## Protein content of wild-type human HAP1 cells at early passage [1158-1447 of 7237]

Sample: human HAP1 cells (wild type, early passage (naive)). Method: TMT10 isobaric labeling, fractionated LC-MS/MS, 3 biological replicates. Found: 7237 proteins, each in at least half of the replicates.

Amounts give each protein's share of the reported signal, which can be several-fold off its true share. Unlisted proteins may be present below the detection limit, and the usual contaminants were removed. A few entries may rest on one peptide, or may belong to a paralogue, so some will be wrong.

1158. RSF1 [Q96T23]: 230 ppm
1159. XAB2 [Q9HCS7]: 230 ppm
1160. SLC25A5 [P05141]: 230 ppm
1161. DARS2 [Q6PI48]: 230 ppm
1162. NDC80 [O14777]: 230 ppm
1163. CHD3 [I3L229]: 230 ppm
1164. KRT8 [P05787]: 230 ppm
1165. UQCRC2 [P22695]: 230 ppm
1166. CDC37 [Q16543]: 230 ppm
1167. TBCE [Q15813]: 230 ppm
1168. UTP18 [Q9Y5J1]: 230 ppm
1169. LARP4 [Q71RC2]: 230 ppm
1170. PFDN2 [Q9UHV9]: 230 ppm
1171. CCDC124 [Q96CT7]: 230 ppm
1172. GTSE1 [Q9NYZ3]: 230 ppm
1173. MMUT [P22033]: 230 ppm
1174. ATP6V1B2 [P21281]: 230 ppm
1175. SRP14 [P37108]: 230 ppm
1176. SCD [O00767]: 230 ppm
1177. KNOP1 [Q1ED39]: 230 ppm
1178. TIMELESS [Q9UNS1]: 230 ppm
1179. TRIP11 [Q15643]: 230 ppm
1180. TMED9 [Q9BVK6]: 230 ppm
1181. YWHAB [P31946]: 230 ppm
1182. PPIF [P30405]: 230 ppm
1183. DCLK1 [O15075]: 230 ppm
1184. USP39 [Q53GS9]: 230 ppm
1185. PLOD1 [Q02809]: 230 ppm
1186. CHAMP1 [Q96JM3]: 230 ppm
1187. DIAPH2 [C9J6U3]: 230 ppm
1188. GEMIN4 [I3L2C7]: 230 ppm
1189. HNRNPA0 [Q13151]: 230 ppm
1190. RPS6KA3 [P51812]: 230 ppm
1191. PLOD3 [O60568]: 230 ppm
1192. SNRPA1 [P09661]: 230 ppm
1193. VTA1 [A0A087WY55]: 230 ppm
1194. FNBP1 [Q96RU3]: 230 ppm
1195. TPD52L2 [O43399]: 220 ppm
1196. SERPINB1 [P30740]: 220 ppm
1197. LRRC47 [Q8N1G4]: 220 ppm
1198. PDAP1 [Q13442]: 220 ppm
1199. TBRG4 [Q969Z0]: 220 ppm
1200. MPRIP [H0Y2S9]: 220 ppm
1201. GCC2 [Q8IWJ2]: 220 ppm
1202. KLC1 [F8W6L3]: 220 ppm
1203. ABCC1 [P33527]: 220 ppm
1204. CPSF1 [Q10570]: 220 ppm
1205. HDGFL2 [Q7Z4V5]: 220 ppm
1206. GALNT2 [Q10471]: 220 ppm
1207. DLAT [P10515]: 220 ppm
1208. AP2A1 [O95782]: 220 ppm
1209. XRN1 [Q8IZH2]: 220 ppm
1210. ARFGAP2 [G5E9L0]: 220 ppm
1211. NIBAN2 [Q96TA1]: 220 ppm
1212. RPL37A [P61513]: 220 ppm
1213. RPL7L1 [Q6DKI1]: 220 ppm
1214. PTCD3 [Q96EY7]: 220 ppm
1215. UHRF1 [Q96T88]: 220 ppm
1216. TOMM40 [O96008]: 220 ppm
1217. PI4KA [J3KN10]: 220 ppm
1218. PGM3 [O95394]: 220 ppm
1219. ACAD9 [Q9H845]: 220 ppm
1220. GRPEL1 [Q9HAV7]: 220 ppm
1221. DHX16 [O60231]: 220 ppm
1222. PDCD10 [C9J5C3]: 220 ppm
1223. DCAF1 [Q9Y4B6]: 220 ppm
1224. ACTL6A [O96019]: 220 ppm
1225. ERLIN2 [E5RHW4]: 220 ppm
1226. PITPNA [F5GWE5]: 220 ppm
1227. NUP54 [Q7Z3B4]: 220 ppm
1228. RAB1A [P62820]: 220 ppm
1229. CPSF6 [Q16630]: 220 ppm
1230. PSME1 [Q06323]: 220 ppm
1231. NUDT5 [A6NFX8]: 220 ppm
1232. GMDS [O60547]: 220 ppm
1233. ARPC4 [P59998]: 220 ppm
1234. GTF3C5 [Q9Y5Q8]: 220 ppm
1235. LIG1 [P18858]: 220 ppm
1236. LYAR [Q9NX58]: 220 ppm
1237. RPS29 [P62273]: 220 ppm
1238. RPS15A [P62244]: 220 ppm
1239. CHMP2A [O43633]: 220 ppm
1240. RPL35 [P42766]: 220 ppm
1241. HDAC1 [Q13547]: 220 ppm
1242. TRIP10 [Q15642]: 220 ppm
1243. ARPC1B [O15143]: 220 ppm
1244. PHF8 [Q9UPP1]: 220 ppm
1245. NCBP1 [Q09161]: 220 ppm
1246. HCCS [P53701]: 220 ppm
1247. BTAF1 [A0A0A0MTH9]: 220 ppm
1248. PMM2 [O15305]: 220 ppm
1249. RAVER1 [A0A087WZ13]: 220 ppm
1250. CHCHD3 [C9JRZ6]: 220 ppm
1251. XPNPEP1 [Q9NQW7]: 220 ppm
1252. ME1 [P48163]: 220 ppm
1253. MAP2K1 [Q02750]: 220 ppm
1254. MYO18A [A0A0D9SFK2]: 220 ppm
1255. MOGS [Q13724]: 220 ppm
1256. PAF1 [Q8N7H5]: 210 ppm
1257. HERC2 [O95714]: 210 ppm
1258. PLIN3 [O60664]: 210 ppm
1259. HNRNPAB [Q99729]: 210 ppm
1260. ATP5PO [P48047]: 210 ppm
1261. SLC25A13 [Q9UJS0]: 210 ppm
1262. CPSF3 [Q9UKF6]: 210 ppm
1263. DNAJC3 [Q13217]: 210 ppm
1264. CBX5 [P45973]: 210 ppm
1265. ANKLE2 [Q86XL3]: 210 ppm
1266. PHF3 [Q92576]: 210 ppm
1267. NOP16 [Q9Y3C1]: 210 ppm
1268. RBM8A [Q9Y5S9]: 210 ppm
1269. SLC4A1AP [Q9BWU0]: 210 ppm
1270. COBLL1 [Q53SF7]: 210 ppm
1271. RPL38 [P63173]: 210 ppm
1272. NFKB2 [Q00653]: 210 ppm
1273. FLOT1 [O75955]: 210 ppm
1274. MRI1 [Q9BV20]: 210 ppm
1275. MAP1S [Q66K74]: 210 ppm
1276. NEDD4L [Q96PU5]: 210 ppm
1277. CDC27 [F6QPS0]: 210 ppm
1278. SMS [P52788]: 210 ppm
1279. SNX27 [Q96L92]: 210 ppm
1280. CC2D1A [Q6P1N0]: 210 ppm
1281. NF1 [P21359]: 210 ppm
1282. SEC16A [F1T0I1]: 210 ppm
1283. EIF2B2 [P49770]: 210 ppm
1284. SEH1L [Q96EE3]: 210 ppm
1285. ACSL3 [O95573]: 210 ppm
1286. DNAJB1 [P25685]: 210 ppm
1287. SNRPA [P09012]: 210 ppm
1288. EIF4G3 [A0A0U1RQK7]: 210 ppm
1289. AKAP8 [O43823]: 210 ppm
1290. RPL22 [P35268]: 210 ppm
1291. OGFOD1 [A0A0A0MTR2]: 210 ppm
1292. CUX1 [P39880]: 210 ppm
1293. ATP5F1E [P56381]: 210 ppm
1294. VPS26A [O75436]: 210 ppm
1295. SSR4 [P51571]: 210 ppm
1296. COLGALT1 [Q8NBJ5]: 210 ppm
1297. RPL31 [P62899]: 210 ppm
1298. INTS1 [Q8N201]: 210 ppm
1299. DYNC1LI2 [O43237]: 210 ppm
1300. CKAP2 [Q8WWK9]: 210 ppm
1301. PHKB [Q93100]: 210 ppm
1302. STAT3 [P40763]: 210 ppm
1303. CBR1 [P16152]: 210 ppm
1304. LSS [P48449]: 210 ppm
1305. RFC4 [P35249]: 210 ppm
1306. SRPRB [Q9Y5M8]: 210 ppm
1307. ZNF462 [Q96JM2]: 210 ppm
1308. CSTF1 [Q05048]: 210 ppm
1309. CSNK1A1 [P48729]: 210 ppm
1310. DTYMK [P23919]: 210 ppm
1311. INCENP [Q9NQS7]: 210 ppm
1312. CFDP1 [Q9UEE9]: 210 ppm
1313. RABL6 [Q3YEC7]: 210 ppm
1314. MRPS34 [P82930]: 210 ppm
1315. PPP1R7 [Q15435]: 200 ppm
1316. PKN1 [Q16512]: 200 ppm
1317. GRSF1 [F5H5I6]: 200 ppm
1318. YBX3 [P16989]: 200 ppm
1319. PPP6R3 [E9PKF6]: 200 ppm
1320. MTMR1 [F8WA39]: 200 ppm
1321. POLR1B [Q9H9Y6]: 200 ppm
1322. RAB3GAP1 [Q15042]: 200 ppm
1323. HNRNPH2 [P55795]: 200 ppm
1324. UAP1 [Q16222]: 200 ppm
1325. YBX1 [P67809]: 200 ppm
1326. ATP5IF1 [Q9UII2]: 200 ppm
1327. DBNL [Q9UJU6]: 200 ppm
1328. TSR1 [Q2NL82]: 200 ppm
1329. RBM6 [P78332]: 200 ppm
1330. SF3A2 [Q15428]: 200 ppm
1331. WASF2 [Q9Y6W5]: 200 ppm
1332. RPF2 [Q9H7B2]: 200 ppm
1333. RPL32 [D3YTB1]: 200 ppm
1334. CPNE1 [B0QZ18]: 200 ppm
1335. NOL11 [Q9H8H0]: 200 ppm
1336. AKAP8L [Q9ULX6]: 200 ppm
1337. CAPN2 [P17655]: 200 ppm
1338. EXOC1 [Q9NV70]: 200 ppm
1339. CLPB [Q9H078]: 200 ppm
1340. TTC27 [Q6P3X3]: 200 ppm
1341. GATAD2B [Q8WXI9]: 200 ppm
1342. GPC4 [O75487]: 200 ppm
1343. SNRNP40 [Q96DI7]: 200 ppm
1344. FANCD2 [Q9BXW9]: 200 ppm
1345. BLVRA [P53004]: 200 ppm
1346. EMD [P50402]: 200 ppm
1347. BYSL [Q13895]: 200 ppm
1348. CHMP4B [Q9H444]: 200 ppm
1349. RTF1 [Q92541]: 200 ppm
1350. POLR3B [Q9NW08]: 200 ppm
1351. MYL12A [J3QRS3]: 200 ppm
1352. PARD3 [Q8TEW0]: 200 ppm
1353. CSTF3 [Q12996]: 200 ppm
1354. HSPA14 [Q0VDF9]: 200 ppm
1355. XRCC1 [F5H8D7]: 200 ppm
1356. ARHGAP17 [Q68EM7]: 200 ppm
1357. TTK [P33981]: 200 ppm
1358. MRPS9 [P82933]: 200 ppm
1359. ANAPC1 [Q9H1A4]: 200 ppm
1360. LMO7 [E9PMS6]: 200 ppm
1361. PCYOX1 [Q9UHG3]: 200 ppm
1362. DDX41 [J3KNN5]: 200 ppm
1363. BOD1L1 [Q8NFC6]: 200 ppm
1364. DCXR [J3KS22]: 200 ppm
1365. DDX47 [Q9H0S4]: 200 ppm
1366. SDAD1 [Q9NVU7]: 200 ppm
1367. SHTN1 [A0MZ66]: 200 ppm
1368. VAPA [Q9P0L0]: 200 ppm
1369. HDAC2 [Q92769]: 200 ppm
1370. BAIAP2L1 [Q9UHR4]: 200 ppm
1371. UTP6 [Q9NYH9]: 200 ppm
1372. PPP2R5D [E9PFR3]: 200 ppm
1373. AIMP2 [Q13155]: 200 ppm
1374. PPWD1 [Q96BP3]: 200 ppm
1375. BSG [P35613]: 200 ppm
1376. EIF3J [O75822]: 200 ppm
1377. NXF1 [Q9UBU9]: 200 ppm
1378. RTN4 [Q9NQC3]: 200 ppm
1379. LGALS3BP [Q08380]: 200 ppm
1380. OSBP [P22059]: 200 ppm
1381. LTN1 [O94822]: 200 ppm
1382. VPS4A [Q9UN37]: 200 ppm
1383. PSMB7 [Q99436]: 200 ppm
1384. MPHOSPH10 [O00566]: 200 ppm
1385. QRICH1 [Q2TAL8]: 200 ppm
1386. ACOT9 [Q9Y305]: 200 ppm
1387. ALDH4A1 [P30038]: 200 ppm
1388. THOC1 [A0A087WWS1]: 200 ppm
1389. TBC1D9B [Q66K14]: 200 ppm
1390. PTPN9 [A0A0A0MR09]: 200 ppm
1391. PIN4 [Q9Y237]: 200 ppm
1392. ARF3 [P61204]: 200 ppm
1393. CCDC12 [J3KR35]: 190 ppm
1394. TM9SF3 [Q9HD45]: 190 ppm
1395. PARP14 [Q460N5]: 190 ppm
1396. KIFC1 [Q9BW19]: 190 ppm
1397. SMARCE1 [Q969G3]: 190 ppm
1398. DNAJC13 [O75165]: 190 ppm
1399. YTHDF2 [Q9Y5A9]: 190 ppm
1400. COPS5 [Q92905]: 190 ppm
1401. ORC2 [Q13416]: 190 ppm
1402. ACTR1A [P61163]: 190 ppm
1403. GPS1 [C9JFE4]: 190 ppm
1404. MAD1L1 [Q9Y6D9]: 190 ppm
1405. PRKAR2A [P13861]: 190 ppm
1406. KIF20A [O95235]: 190 ppm
1407. MCCC2 [Q9HCC0]: 190 ppm
1408. PRRC2B [Q5JSZ5]: 190 ppm
1409. PTGR1 [Q14914]: 190 ppm
1410. IDH3B [A0A087WZN1]: 190 ppm
1411. RBM19 [Q9Y4C8]: 190 ppm
1412. MAD2L1 [Q13257]: 190 ppm
1413. MYCBP2 [O75592]: 190 ppm
1414. PUS1 [Q9Y606]: 190 ppm
1415. SMG1 [Q96Q15]: 190 ppm
1416. RBM27 [Q9P2N5]: 190 ppm
1417. ADD3 [A0A087WX08]: 190 ppm
1418. KNL1 [Q8NG31]: 190 ppm
1419. RPRD2 [Q5VT52]: 190 ppm
1420. SNRPB2 [P08579]: 190 ppm
1421. CHAF1B [Q13112]: 190 ppm
1422. MAP2K2 [P36507]: 190 ppm
1423. STRBP [Q96SI9]: 190 ppm
1424. SNX5 [Q9Y5X3]: 190 ppm
1425. PLXNB2 [O15031]: 190 ppm
1426. TXNDC5 [Q8NBS9]: 190 ppm
1427. TMED10 [P49755]: 190 ppm
1428. CBX3 [Q13185]: 190 ppm
1429. USP48 [Q86UV5]: 190 ppm
1430. TATDN1 [E5RG17]: 190 ppm
1431. DHX38 [Q92620]: 190 ppm
1432. DIDO1 [Q9BTC0]: 190 ppm
1433. NAPA [M0R0Y2]: 190 ppm
1434. TPM4 [K7EQW8]: 190 ppm
1435. KIF22 [Q14807]: 190 ppm
1436. DYNC1I2 [Q13409]: 190 ppm
1437. FAR1 [Q8WVX9]: 190 ppm
1438. NIPSNAP1 [Q9BPW8]: 190 ppm
1439. HADH [E9PF18]: 190 ppm
1440. THUMPD1 [Q9NXG2]: 190 ppm
1441. SH3GLB1 [Q9Y371]: 190 ppm
1442. PNO1 [Q9NRX1]: 190 ppm
1443. ELAC2 [Q9BQ52]: 190 ppm
1444. AKR7A2 [H3BLU7]: 190 ppm
1445. IPO4 [Q8TEX9]: 190 ppm
1446. BUB1 [O43683]: 190 ppm
1447. RFC5 [P40937]: 190 ppm